== Daphnia magna APZ42_021474 – Peroxiredoxin-5 [A0A0P5ZXL6] ==

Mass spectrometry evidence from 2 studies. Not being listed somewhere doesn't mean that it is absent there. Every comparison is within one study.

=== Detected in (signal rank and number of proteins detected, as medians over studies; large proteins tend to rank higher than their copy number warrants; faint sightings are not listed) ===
whole body [#300 of 4400 (1 study)]
gut [#370 of 5000 (1 study)]
whole organism [#250 of 2300 (1 study)]